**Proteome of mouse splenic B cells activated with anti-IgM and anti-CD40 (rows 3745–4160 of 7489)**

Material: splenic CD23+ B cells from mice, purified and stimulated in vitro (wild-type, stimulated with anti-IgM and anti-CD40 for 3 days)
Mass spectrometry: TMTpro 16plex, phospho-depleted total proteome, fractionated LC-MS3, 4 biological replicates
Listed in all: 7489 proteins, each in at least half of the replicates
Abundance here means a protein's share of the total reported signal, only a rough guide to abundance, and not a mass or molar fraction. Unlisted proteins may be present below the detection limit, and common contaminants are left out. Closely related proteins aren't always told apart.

Msl1 (Male-specific lethal 1 homolog): 74 ppm; Unc119b (Protein unc-119 homolog B): 74 ppm; Snx8 (Sorting nexin-8): 74 ppm; Poldip2 (Polymerase delta-interacting protein 2): 74 ppm; Wdr55 (WD repeat-containing protein 55): 74 ppm; Nadk (NAD kinase): 74 ppm; Arrb2 (Arrestin_C domain-containing protein): 74 ppm; Cmah (Cytidine monophosphate-N-acetylneuraminic acid hydroxylase): 74 ppm; Samtor (S-adenosylmethionine sensor upstream of mTORC1): 74 ppm; Diablo (Diablo IAP-binding mitochondrial protein): 74 ppm; Pwwp3a (PWWP domain-containing DNA repair factor 3A): 74 ppm; Ptpn7 (Protein-tyrosine-phosphatase): 73 ppm; Ubn2 (Ubinuclein-2): 73 ppm; Clns1a (Chloride channel, nucleotide sensitive 1A): 73 ppm; R3hcc1 (R3H and coiled-coil domain-containing protein 1): 73 ppm; Tlk2 (Serine/threonine-protein kinase tousled-like 2): 73 ppm; Mocs3 (Adenylyltransferase and sulfurtransferase MOCS3): 73 ppm; Atp6v0d1 (V-type proton ATPase subunit d 1): 73 ppm; Borcs5 (BLOC-1-related complex subunit 5): 73 ppm; Per1 (Period circadian protein homolog 1): 73 ppm; Pycr3 (Pyrroline-5-carboxylate reductase 3): 73 ppm; Rabggta (Geranylgeranyl transferase type-2 subunit alpha): 73 ppm; Lrrk1 (Leucine-rich repeat serine/threonine-protein kinase 1): 73 ppm; Epc2 (Enhancer of polycomb homolog 2): 73 ppm; Pik3cg (Phosphatidylinositol 4,5-bisphosphate 3-kinase catalytic subunit gamma isoform): 73 ppm.
Luc7l (Putative RNA-binding protein Luc7-like 1): 73 ppm; Vps28 (Vacuolar protein sorting-associated protein 28 homolog): 73 ppm; Casp6 (Caspase 6): 73 ppm; Lin9 (Protein lin-9 homolog): 73 ppm; Gimap6 (GTPase IMAP family member 6): 73 ppm; Isg15 (G1p2 protein): 73 ppm; Akap10 (A-kinase anchor protein 10, mitochondrial): 73 ppm; Ercc6 (DNA excision repair protein ERCC-6): 73 ppm; Dvl2 (Segment polarity protein dishevelled homolog DVL-2): 73 ppm; Rer1 (Protein RER1): 73 ppm; Smarcb1 (SWI/SNF-related matrix-associated actin-dependent regulator of chromatin subfamily B member 1): 73 ppm; Tefm (Transcription elongation factor, mitochondrial): 73 ppm; Dnajc19 (Mitochondrial import inner membrane translocase subunit TIM14): 73 ppm; Tango6 (Transport and Golgi organization protein 6 homolog): 73 ppm; Abr (Active breakpoint cluster region-related protein): 73 ppm; Ngly1 (Peptide-N(4)-(N-acetyl-beta-glucosaminyl)asparagine amidase): 73 ppm; Aaas (WD_REPEATS_REGION domain-containing protein): 72 ppm; Sirt1 (Sir2alpha): 72 ppm; Ddx28 (Probable ATP-dependent RNA helicase DDX28): 72 ppm; Psmb6 (Proteasome subunit beta type-6): 72 ppm; Scrn2 (Secernin-2): 72 ppm; Pias1 (Protein inhibitor of activated STAT 1): 72 ppm; Ufd1 (Uncharacterized protein): 72 ppm; Dennd1a (DENN domain-containing protein 1A): 72 ppm; Babam1 (BRISC and BRCA1-A complex member 1): 72 ppm.
Cyth4 (MFLJ00017 protein): 72 ppm; Slc9a7 (Sodium/hydrogen exchanger 7): 72 ppm; Traf4 (TNF receptor-associated factor 4): 72 ppm; Atg16l2 (Protein Atg16l2): 72 ppm; Alkbh8 (tRNA (carboxymethyluridine(34)-5-O)-methyltransferase ALKBH8): 72 ppm; Nsmce1 (Non-structural maintenance of chromosomes element 1 homolog): 72 ppm; Slc25a1 (Tricarboxylate transport protein, mitochondrial): 72 ppm; Nif3l1 (NIF3-like protein 1): 72 ppm; Abca3 (Phospholipid-transporting ATPase ABCA3): 72 ppm; Ears2 (Nondiscriminating glutamyl-tRNA synthetase EARS2, mitochondrial): 72 ppm; Dph2 (2-(3-amino-3-carboxypropyl)histidine synthase subunit 2): 72 ppm; Map4k4 (Mitogen-activated protein kinase kinase kinase kinase 4): 72 ppm; Sclt1 (Sodium channel and clathrin linker 1): 72 ppm; Rassf3 (Ras association domain-containing protein 3): 72 ppm; Arfgap3 (ADP-ribosylation factor GTPase-activating protein 3): 72 ppm; Ccne2 (G1/S-specific cyclin-E2): 72 ppm; Rmnd5a (E3 ubiquitin-protein ligase RMND5A): 72 ppm; Mrpl20 (39S ribosomal protein L20, mitochondrial): 72 ppm; Spn (Leukosialin): 72 ppm; Adat1 (tRNA-specific adenosine deaminase 1): 72 ppm; Tyw5 (tRNA wybutosine-synthesizing protein 5): 71 ppm; Dok3 (Docking protein 3): 71 ppm; Psme3ip1 (PSME3-interacting protein): 71 ppm; Renbp (N-acylglucosamine 2-epimerase): 71 ppm; Fig4 (SAC domain-containing protein): 71 ppm.
Mknk2 (MAP kinase-interacting serine/threonine-protein kinase 2): 71 ppm; Nedd4l (HECT-type E3 ubiquitin transferase): 71 ppm; Fcsk (L-fucose kinase): 71 ppm; Fuca2 (Plasma alpha-L-fucosidase): 71 ppm; Ctdspl2 (CTD small phosphatase-like protein 2): 71 ppm; Eif4a2 (Eukaryotic initiation factor 4A-II): 71 ppm; Nelfe (Negative elongation factor E): 71 ppm; Gid8 (Glucose-induced degradation protein 8 homolog): 71 ppm; Hmgb3 (High mobility group box 3): 71 ppm; Atp2c1 (Calcium-transporting ATPase): 71 ppm; Fth1 (Ferritin heavy chain): 71 ppm; Sfn (14-3-3 protein sigma): 71 ppm; Rpl14 (Large ribosomal subunit protein eL14): 71 ppm; Iscu (Iron-sulfur cluster assembly enzyme ISCU): 71 ppm; Acp6 (Lysophosphatidic acid phosphatase type 6): 71 ppm; Eif4h (Eukaryotic translation initiation factor 4H): 71 ppm; Ano6 (Anoctamin): 71 ppm; Usb1 (U6 snRNA phosphodiesterase 1): 71 ppm; Cmss1 (Protein CMSS1): 71 ppm; Nab1 (NGFI-A-binding protein 1): 71 ppm; Bpnt2 (Golgi-resident adenosine 3',5'-bisphosphate 3'-phosphatase): 71 ppm; Dimt1 (Dimethyladenosine transferase): 71 ppm; Arl1 (ADP-ribosylation factor-like protein 1): 71 ppm; Q5EBG8 (Uncharacterized protein C1orf50 homolog): 71 ppm; Xiap (E3 ubiquitin-protein ligase XIAP): 71 ppm.
Bnip2 (BCL2/adenovirus E1B 19 kDa protein-interacting protein 2): 71 ppm; Elob (Elongin-B): 71 ppm; Lsm8 (U6 snRNA-associated Sm-like protein LSm8): 71 ppm; Rela (Transcription factor p65): 70 ppm; Utp23 (rRNA-processing protein UTP23 homolog): 70 ppm; Znrd2 (Protein ZNRD2): 70 ppm; Bles03 (UPF0696 protein C11orf68 homolog): 70 ppm; Ctnna1 (Catenin (Cadherin associated protein), alpha 1): 70 ppm; Zfp608 (Zinc finger protein 608): 70 ppm; Nhp2 (H/ACA ribonucleoprotein complex subunit 2): 70 ppm; Tada2b (Transcriptional adapter): 70 ppm; Ociad1 (OCIA domain-containing protein 1): 70 ppm; Slc16a1 (Monocarboxylate transporter 1): 70 ppm; Chmp2a (Charged multivesicular body protein 2a): 70 ppm; Tbc1d10c (Carabin): 70 ppm; Crbn (Protein cereblon): 70 ppm; Riok2 (Serine/threonine-protein kinase RIO2): 70 ppm; Gnptab (N-acetylglucosamine-1-phosphotransferase subunits alpha/beta): 70 ppm; Slc12a2 (Solute carrier family 12 member 2): 70 ppm; Acot7 (Cytosolic acyl coenzyme A thioester hydrolase): 70 ppm; Nfkbid (NF-kappa-B inhibitor delta): 70 ppm; Poc5 (Centrosomal protein POC5): 70 ppm; Cops7a (COP9 signalosome complex subunit 7a): 70 ppm; Ect2 (Protein ECT2): 70 ppm; Mfap1b (Microfibrillar-associated protein 1B): 70 ppm.
Coil (Coilin): 70 ppm; Pten (Phosphatidylinositol-3,4,5-trisphosphate 3-phosphatase): 70 ppm; Vps26a (Vacuolar protein sorting-associated protein 26A): 70 ppm; Spg21 (Maspardin): 70 ppm; Cdc45 (Uncharacterized protein): 70 ppm; Egln1 (Egl nine homolog 1): 70 ppm; Tmem41b (Transmembrane protein 41B): 70 ppm; Zbtb1 (Uncharacterized protein): 70 ppm; Pomp (Proteasome maturation protein): 70 ppm; Ube2r2 (Ubiquitin-conjugating enzyme E2 R2): 69 ppm; AU040320 (Expressed sequence AU040320): 69 ppm; Rpl38 (Large ribosomal subunit protein eL38): 69 ppm; Cblb (E3 ubiquitin-protein ligase CBL-B): 69 ppm; Ensa (Alpha-endosulfine): 69 ppm; Abhd12 (Lysophosphatidylserine lipase ABHD12): 69 ppm; Rpl8 (Large ribosomal subunit protein uL2): 69 ppm; Sipa1l1 (Signal-induced proliferation-associated 1-like protein 1): 69 ppm; Ada (Adenosine deaminase): 69 ppm; Mis18bp1 (Mis18-binding protein 1): 69 ppm; Klc2 (Kinesin light chain): 69 ppm; Ap2s1 (AP-2 complex subunit sigma): 69 ppm; Aplf (Aprataxin and PNK-like factor): 69 ppm; Tank (TRAF family member-associated NF-kappa-B activator): 69 ppm; Maip1 (m-AAA protease-interacting protein 1, mitochondrial): 69 ppm; Galns (N-acetylgalactosamine-6-sulfatase): 69 ppm.
Spc24 (Kinetochore protein Spc24): 69 ppm; Brip1 (Fanconi anemia group J protein homolog): 69 ppm; Tmx1 (Thioredoxin-related transmembrane protein 1): 68 ppm; Mmab (Corrinoid adenosyltransferase MMAB): 68 ppm; Srsf2 (Serine/arginine-rich splicing factor 2): 68 ppm; Tprg1l (Tumor protein p63-regulated gene 1-like protein): 68 ppm; Atp6v1d (V-type proton ATPase subunit D): 68 ppm; Ttpal (Alpha-tocopherol transfer protein-like): 68 ppm; Mterf3 (Transcription termination factor 3, mitochondrial): 68 ppm; Taf1c (TATA box-binding protein-associated factor RNA polymerase I subunit C): 68 ppm; Setd7 (Histone-lysine N-methyltransferase SETD7): 68 ppm; Foxn3 (Forkhead box protein N3): 68 ppm; Ccdc9 (Coiled-coil domain-containing protein 9): 68 ppm; Ptcd2 (Pentatricopeptide repeat-containing protein 2, mitochondrial): 68 ppm; Trafd1 (TRAF-type zinc finger domain-containing protein 1): 68 ppm; Ndufb7 (NADH dehydrogenase [ubiquinone] 1 beta subcomplex subunit 7): 68 ppm; Bax (Uncharacterized protein): 68 ppm; Il2rg (Cytokine receptor common subunit gamma): 68 ppm; Mrps11 (Small ribosomal subunit protein uS11m): 68 ppm; Tfdp1 (Transcription factor): 68 ppm; Unk (RING finger protein unkempt homolog): 68 ppm; Lypla1 (Acyl-protein thioesterase 1): 68 ppm; Hmg20b (SWI/SNF-related matrix-associated actin-dependent regulator of chromatin subfamily E member 1-related): 68 ppm; Snu13 (NHP2-like protein 1): 68 ppm; Glb1 (Beta-galactosidase): 68 ppm.
Rabepk (Rab9 effector protein with kelch motifs): 68 ppm; Akr1b10 (Aldo-keto reductase family 1, member B10 (aldose reductase)): 68 ppm; Kif3a (Kinesin-like protein KIF3A): 68 ppm; Gabpb1 (ANK_REP_REGION domain-containing protein): 68 ppm; Praf2 (PRA1 family protein 2): 68 ppm; Irf9 (Interferon regulatory factor 9): 68 ppm; Dlgap5 (Disks large-associated protein 5): 68 ppm; Metap1d (Methionine aminopeptidase 1D, mitochondrial): 68 ppm; Hdhd2 (Haloacid dehalogenase-like hydrolase domain-containing protein 2): 68 ppm; Pdcd6 (Programmed cell death protein 6): 68 ppm; Orc4 (Origin recognition complex subunit 4): 68 ppm; Vps4a (Vacuolar protein sorting-associated protein 4A): 68 ppm; Dnajc17 (DnaJ homolog subfamily C member 17): 68 ppm; Dph5 (Diphthine methyl ester synthase): 68 ppm; Guk1 (Guanylate kinase): 67 ppm; Taok2 (Serine/threonine-protein kinase TAO2): 67 ppm; Clspn (Claspin): 67 ppm; Rere (Arginine-glutamic acid dipeptide repeats protein): 67 ppm; Ndc1 (Nucleoporin NDC1): 67 ppm; 0610010K14Rik (RIKEN cDNA 0610010K14 gene): 67 ppm; Gfi1 (Zinc finger protein Gfi-1): 67 ppm; Znf207 (BUB3-interacting and GLEBS motif-containing protein ZNF207): 67 ppm; Ptpn12 (Tyrosine-protein phosphatase non-receptor type 12): 67 ppm; Tom1 (Target of Myb1 membrane trafficking protein): 67 ppm; Tti1 (TELO2-interacting protein 1 homolog): 67 ppm.
Hdhd5 (Haloacid dehalogenase-like hydrolase domain-containing 5): 67 ppm; Zgpat (Zinc finger CCCH-type with G patch domain-containing protein): 67 ppm; Atg12 (Ubiquitin-like protein ATG12): 67 ppm; Fam107b (Protein FAM107B): 67 ppm; Pi4k2a (Phosphatidylinositol 4-kinase type 2-alpha): 67 ppm; Adnp2 (Activity-dependent neuroprotector homeobox protein 2): 67 ppm; Ndufb4 (NADH dehydrogenase [ubiquinone] 1 beta subcomplex subunit 4): 67 ppm; Secisbp2l (SECIS binding protein 2-like): 67 ppm; Nfat5 (Nuclear factor of activated T-cells 5): 67 ppm; Nubp1 (Cytosolic Fe-S cluster assembly factor NUBP1): 67 ppm; Grcc10 (Protein C10): 67 ppm; Crocc (Rootletin): 67 ppm; Use1 (USE1-like protein): 67 ppm; Elf2 (ETS-related transcription factor Elf-2): 67 ppm; S100pbp (S100P-binding protein): 67 ppm; Crtc2 (CREB-regulated transcription coactivator 2): 67 ppm; Cdca5 (Sororin): 67 ppm; Fmnl3 (Formin-like protein 3): 67 ppm; Zmym1 (Zinc finger, MYM domain-containing 1): 67 ppm; Gadd45gip1 (Large ribosomal subunit protein mL64): 67 ppm; Wdr4 (tRNA (guanine-N(7)-)-methyltransferase non-catalytic subunit WDR4): 67 ppm; Arid5b (AT-rich interactive domain-containing protein 5B): 66 ppm; Cd79a (B-cell antigen receptor complex-associated protein alpha chain): 66 ppm; Kif3b (Kinesin-like protein): 66 ppm; Scaf1 (Splicing factor, arginine/serine-rich 19): 66 ppm.
Wdr24 (GATOR2 complex protein WDR24): 66 ppm; Pot1 (Protection of telomeres protein 1): 66 ppm; Gtpbp3 (tRNA modification GTPase GTPBP3, mitochondrial): 66 ppm; Mus81 (Structure-specific endonuclease subunit MUS81): 66 ppm; Pip4p1 (Type 1 phosphatidylinositol 4,5-bisphosphate 4-phosphatase): 66 ppm; Mastl (Serine/threonine-protein kinase greatwall): 66 ppm; Ccdc186 (Coiled-coil domain-containing protein 186): 66 ppm; Fcmr (Fas apoptotic inhibitory molecule 3): 66 ppm; Narf (Nuclear prelamin A recognition factor): 66 ppm; Brd3 (Bromodomain-containing protein 3): 66 ppm; Cetn2 (Centrin-2): 66 ppm; Pafah1b2 (Platelet-activating factor acetylhydrolase IB subunit alpha2): 66 ppm; Stambpl1 (AMSH-like protease): 66 ppm; Lztfl1 (Leucine zipper transcription factor-like protein 1): 66 ppm; Pik3c2b (Phosphatidylinositol-4-phosphate 3-kinase): 66 ppm; Itpk1 (Inositol-tetrakisphosphate 1-kinase): 66 ppm; Fbxl15 (F-box/LRR-repeat protein 15): 66 ppm; Zcchc7 (Zinc finger CCHC domain-containing protein 7): 66 ppm; Jpt2 (Uncharacterized protein): 66 ppm; Aspscr1 (Tether containing UBX domain for GLUT4): 66 ppm; Mcat (Malonyl-CoA-acyl carrier protein transacylase, mitochondrial): 66 ppm; Hsdl1 (Inactive hydroxysteroid dehydrogenase-like protein 1): 66 ppm; Armc1 (Armadillo repeat-containing protein 1): 66 ppm; Cd48 (CD48 antigen): 66 ppm; Trim65 (E3 ubiquitin-protein ligase TRIM65): 66 ppm.
Phaf1 (Phagosome assembly factor 1): 66 ppm; Cutc (Copper homeostasis protein cutC homolog): 66 ppm; Haao (3-hydroxyanthranilate 3,4-dioxygenase): 66 ppm; Sec13 (Protein SEC13 homolog): 66 ppm; Rassf5 (Ras association domain-containing protein 5): 66 ppm; Gnaq (Guanine nucleotide-binding protein G(q) subunit alpha): 66 ppm; Rras2 (Ras-related protein R-Ras2): 66 ppm; Rab11fip1 (Rab11 family-interacting protein 1): 66 ppm; Gsk3b (Glycogen synthase kinase-3 beta): 66 ppm; Prkar2a (Protein kinase, cAMP dependent regulatory, type II alpha): 66 ppm; Rab9a (Ras-related protein Rab-9A): 66 ppm; Fibp (Acidic fibroblast growth factor intracellular-binding protein): 66 ppm; Mfhas1 (Malignant fibrous histiocytoma-amplified sequence 1 homolog): 65 ppm; Myo1f (Myosin-1F-like protein): 65 ppm; Ranbp9 (Ran-binding protein 9): 65 ppm; Stxbp5 (Syntaxin-binding protein 5): 65 ppm; Rbmx2 (RNA-binding motif protein, X-linked 2): 65 ppm; Ahsa2 (Activator of 90 kDa heat shock protein ATPase homolog 2): 65 ppm; Q91V76 (Ester hydrolase C11orf54 homolog): 65 ppm; Pdxk (Pyridoxal kinase): 65 ppm; Lsm14b (Protein LSM14 homolog B): 65 ppm; Pstpip2 (Pstpip2 protein): 65 ppm; Rpap2 (Putative RNA polymerase II subunit B1 CTD phosphatase Rpap2): 65 ppm; Rab24 (Ras-related protein Rab-24): 65 ppm; Coq7 (5-demethoxyubiquinone hydroxylase, mitochondrial): 65 ppm.
Selenoh (Selenoprotein H): 65 ppm; Prmt6 (Protein arginine N-methyltransferase 6): 65 ppm; Rps6kb1 (Ribosomal protein S6 kinase beta-1): 65 ppm; Ubash3b (Ubiquitin-associated and SH3 domain-containing protein B): 65 ppm; Abhd14b (Putative protein-lysine deacylase ABHD14B): 65 ppm; Rgs10 (Regulator of G-protein signalling 10): 65 ppm; Khdc4 (KH homology domain-containing protein 4): 65 ppm; Cmc1 (COX assembly mitochondrial protein): 65 ppm; Epm2aip1 (EPM2A-interacting protein 1): 65 ppm; Cenpq (Centromere protein Q): 65 ppm; Basp1 (Brain acid soluble protein 1): 65 ppm; Dennd6a (Protein DENND6A): 65 ppm; Ndufa5 (NADH dehydrogenase [ubiquinone] 1 alpha subcomplex subunit 5): 65 ppm; Znf346 (Zinc finger protein 346): 65 ppm; Haspin (Serine/threonine-protein kinase haspin): 65 ppm; Kyat1 (Kynurenine--oxoglutarate transaminase 1): 65 ppm; Mpi (Mannose-6-phosphate isomerase): 65 ppm; Ppp2r5c (Serine/threonine-protein phosphatase 2A 56 kDa regulatory subunit gamma isoform): 64 ppm; Npat (Protein NPAT): 64 ppm; Carnmt1 (Carnosine N-methyltransferase): 64 ppm; Tubb6 (Tubulin beta chain): 64 ppm; Bcap29 (B-cell receptor-associated protein 29): 64 ppm; 1810030O07Rik (Uncharacterized protein): 64 ppm; Cnnm3 (Metal transporter CNNM3): 64 ppm; Uevld (Ubiquitin-conjugating enzyme E2 variant 3): 64 ppm.
Ilvbl (2-hydroxyacyl-CoA lyase 2): 64 ppm; Tceanc2 (Transcription elongation factor A N-terminal and central domain-containing protein 2): 64 ppm; Rchy1 (RING finger and CHY zinc finger domain-containing protein 1): 64 ppm; Ddx11 (ATP-dependent DNA helicase DDX11): 64 ppm; Cd38 (ADP-ribosyl cyclase/cyclic ADP-ribose hydrolase 1): 64 ppm; Pex11b (Peroxisomal membrane protein 11B): 64 ppm; Ikbkg (NF-kappa-B essential modulator): 64 ppm; Dnaaf10 (Dynein axonemal assembly factor 10): 64 ppm; Csnk1d (Casein kinase I isoform delta): 64 ppm; Mis12 (Protein MIS12 homolog): 64 ppm; Arl2bp (ADP-ribosylation factor-like protein 2-binding protein): 64 ppm; Brpf1 (Bromodomain and PHD finger containing, 1): 64 ppm; Prorsd1 (Prolyl-tRNA synthetase associated domain-containing protein 1): 64 ppm; Gpx4 (Phospholipid hydroperoxide glutathione peroxidase GPX4): 64 ppm; Map3k20 (Mitogen-activated protein kinase kinase kinase 20): 64 ppm; Tpd52 (Tumor protein D52): 64 ppm; Ralb (Small monomeric GTPase): 64 ppm; Znf330 (Zinc finger protein 330): 64 ppm; Slc25a24 (Mitochondrial adenyl nucleotide antiporter SLC25A24): 64 ppm; Wipf1 (WAS/WASL-interacting protein family member 1): 64 ppm; Dnajc5 (DnaJ homolog subfamily C member 5): 64 ppm; Hscb (Iron-sulfur cluster co-chaperone protein HscB): 64 ppm; Thbs1 (Uncharacterized protein): 63 ppm; Rmdn3 (Regulator of microtubule dynamics protein 3): 63 ppm; Zc3h12d (Probable ribonuclease ZC3H12D): 63 ppm.
Zmynd11 (Zinc finger MYND domain-containing protein 11): 63 ppm; Actr5 (Actin-related protein 5): 63 ppm; Dpp4 (Dipeptidyl peptidase 4): 63 ppm; Rpl37a (Rpl37a protein): 63 ppm; Zfp91 (E3 ubiquitin-protein ligase ZFP91): 63 ppm; Nucb2 (Nucleobindin-2): 63 ppm; Galnt1 (Polypeptide N-acetylgalactosaminyltransferase 1): 63 ppm; Rab35 (Ras-related protein Rab-35): 63 ppm; Mbip (MAP3K12-binding inhibitory protein 1): 63 ppm; Cyb5a (Cytochrome b5): 63 ppm; Heca (Hdc homolog, cell cycle regulator): 63 ppm; Pde7a (High affinity 3',5'-cyclic-AMP phosphodiesterase 7A): 63 ppm; R3hdm1 (R3hdm1 protein): 63 ppm; Slc44a2 (Choline transporter-like protein 2): 63 ppm; Zfp646 (Zinc finger protein 646): 63 ppm; Taf6l (TAF6-like RNA polymerase II p300/CBP-associated factor-associated factor 65 kDa subunit 6L): 63 ppm; Ube2c (Ubiquitin-conjugating enzyme E2 C): 63 ppm; Cwc15 (Spliceosome-associated protein CWC15 homolog): 63 ppm; Fbxo6 (F-box only protein 6): 63 ppm; Znf771 (Zinc finger protein 771): 63 ppm; Glul (Glutamine synthetase): 63 ppm; Sugp2 (SURP and G-patch domain-containing protein 2): 63 ppm; Elf4 (ETS-related transcription factor Elf-4): 63 ppm; Clp1 (Polyribonucleotide 5'-hydroxyl-kinase Clp1): 63 ppm; Zkscan3 (Zinc finger protein with KRAB and SCAN domains 3): 63 ppm.
Gtpbp8 (GTP-binding protein 8): 63 ppm; G0YP42 (Anti-human Langerin 2G3 lambda chain): 63 ppm; Slc38a10 (Putative sodium-coupled neutral amino acid transporter 10): 63 ppm; Psmb9 (Proteasome subunit beta): 63 ppm; Bend5 (BEN domain-containing protein 5): 63 ppm; Fam76a (Protein FAM76A): 63 ppm; Mrps16 (Small ribosomal subunit protein bS16m): 62 ppm; Cytip (Cytohesin-interacting protein): 62 ppm; Aar2 (Protein AAR2 homolog): 62 ppm; Nudt16l1 (Tudor-interacting repair regulator protein): 62 ppm; Vps26c (Vacuolar protein sorting-associated protein 26C): 62 ppm; Tcirg1 (V-type proton ATPase subunit a): 62 ppm; Cops7b (COP9 signalosome complex subunit 7b): 62 ppm; Kbtbd4 (Kelch repeat and BTB domain-containing protein 4): 62 ppm; Thap11 (THAP domain-containing protein 11): 62 ppm; Vma22 (Vacuolar ATPase assembly protein VMA22): 62 ppm; Jund (Transcription factor JunD): 62 ppm; Arhgap21 (Rho GTPase-activating protein 21): 62 ppm; Aldoc (Fructose-bisphosphate aldolase C): 62 ppm; Lsm6 (U6 snRNA-associated Sm-like protein LSm6): 62 ppm; Psmd9 (26S proteasome non-ATPase regulatory subunit 9): 62 ppm; Lactb2 (Endoribonuclease LACTB2): 62 ppm; Commd6 (COMM domain containing 6): 62 ppm; Slain2 (SLAIN motif-containing protein 2): 62 ppm; Pnpla7 (Patatin-like phospholipase domain-containing protein 7): 62 ppm.
Dennd5a (DENN domain-containing protein 5A): 62 ppm; Cmip (4933407C03Rik protein): 62 ppm; Phf5a (PHD finger-like domain-containing protein 5A): 62 ppm; Mrpl43 (Mitochondrial ribosomal protein L43): 62 ppm; Engase (Cytosolic endo-beta-N-acetylglucosaminidase): 62 ppm; Patj (InaD-like protein): 62 ppm; Emc2 (ER membrane protein complex subunit 2): 62 ppm; Snf8 (Vacuolar-sorting protein SNF8): 62 ppm; Mast4 (Non-specific serine/threonine protein kinase): 62 ppm; Pan2 (PAN2-PAN3 deadenylation complex catalytic subunit Pan2): 62 ppm; Magt1 (Dolichyl-diphosphooligosaccharide--protein glycosyltransferase subunit MAGT1): 62 ppm; Traf6 (TNF receptor-associated factor 6): 62 ppm; Atpaf1 (ATP synthase mitochondrial F1 complex assembly factor 1): 62 ppm; Fadd (FAS-associated death domain protein): 62 ppm; Cfap20 (Cilia- and flagella-associated protein 20): 62 ppm; Bud31 (Protein BUD31 homolog): 61 ppm; Mrps28 (Small ribosomal subunit protein bS1m): 61 ppm; Fyco1 (FYVE and coiled-coil domain-containing protein 1): 61 ppm; Rab27a (Ras-related protein Rab-27A): 61 ppm; Dot1l (Histone-lysine N-methyltransferase, H3 lysine-79 specific): 61 ppm; Tipin (TIMELESS-interacting protein): 61 ppm; Upf3b (UPF3 regulator of nonsense transcripts homolog B (yeast)): 61 ppm; Slc25a17 (Peroxisomal membrane protein PMP34): 61 ppm; Ercc1 (DNA excision repair protein ERCC-1): 61 ppm; Micu1 (Calcium uptake protein 1, mitochondrial): 61 ppm.
Coq3 (Ubiquinone biosynthesis O-methyltransferase, mitochondrial): 61 ppm; Setd1b (Histone-lysine N-methyltransferase SETD1B): 61 ppm; Fas (Apo-1 antigen): 61 ppm; Cd36 (Platelet glycoprotein 4): 61 ppm; Med29 (Mediator of RNA polymerase II transcription subunit 29): 61 ppm; Cfp (Properdin): 61 ppm; Mcm9 (DNA helicase MCM9): 61 ppm; Mlycd (Malonyl-CoA decarboxylase, mitochondrial): 61 ppm; Sp3 (Transcription factor Sp3): 61 ppm; Obi1 (ORC ubiquitin ligase 1): 61 ppm; Ddx19b (RNA helicase): 61 ppm; Spcs2 (Signal peptidase complex subunit 2): 61 ppm; Nsun6 (tRNA (cytosine(72)-C(5))-methyltransferase NSUN6): 61 ppm; Mydgf (Myeloid-derived growth factor): 61 ppm; Zfp36l1 (mRNA decay activator protein ZFP36L1): 61 ppm; Ess2 (Splicing factor ESS-2 homolog): 61 ppm.